Title: At2g24420, AT2G24420 protein in Arabidopsis thaliana [AT2G24420]

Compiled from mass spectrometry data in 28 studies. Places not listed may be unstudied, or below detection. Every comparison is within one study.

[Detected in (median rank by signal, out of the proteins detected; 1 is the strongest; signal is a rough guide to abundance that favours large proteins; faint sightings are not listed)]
• seed | no. 480 of 4400 (2 studies, 420 to 530)
• leaf trichomes | no. 240 of 940 (1 study)
• dry seed | no. 480 of 2800 (1 study)
• leaf epidermis (Arabidopsis thaliana with Fusarium graminearum) | no. 1100 of 3600 (1 study)
• leaf | no. 970 of 2700 (8 studies, middle half 860 to 1100)
• mature pollen | no. 1300 of 3700 (1 study)
• whole plant | no. 1700 of 5600 (4 studies, 780 to 3500)
• seedling | no. 1800 of 5400 (6 studies, 1400 to 4100)
• leaf epidermis | no. 1600 of 3700 (1 study)
• root | no. 2300 of 7100 (2 studies, 1200 to 3500)

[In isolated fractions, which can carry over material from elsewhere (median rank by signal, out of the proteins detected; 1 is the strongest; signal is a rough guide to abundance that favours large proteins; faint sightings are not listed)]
• seed, polysomes | no. 330 of 5300 (1 study)
• seed, monosomes | no. 840 of 6300 (1 study)
• leaf, membranes | no. 410 of 1500 (1 study)

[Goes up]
• seeds of Arabidopsis thaliana accession Cvi-0 vs seeds of Arabidopsis thaliana accession Col-0 | Cvi-0 vs Col-0, imbibed seeds, monosomal fraction | 5.2× (n=3)
• seeds of Arabidopsis thaliana accession Cvi-0 vs seeds of Arabidopsis thaliana accession Col-0 | Cvi-0 vs Col-0, imbibed seeds, polysomal fraction | 2× (n=3)

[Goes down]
• leaves of 28-day-old Arabidopsis thaliana plants | pNHP1 line vs wild type | 1.5× (n=3)
• seeds of Arabidopsis thaliana accession Col-0 | imbibed (48 h) vs after-ripened seeds, monosomal fraction | 3.4× (n=3)
• shoots of 14-day-old Arabidopsis thaliana seedlings grown on MS Gelzan plates | proUBQ10::sfGFP-MfnG (OMY-producing) vs wild type | 2.6× (n=3)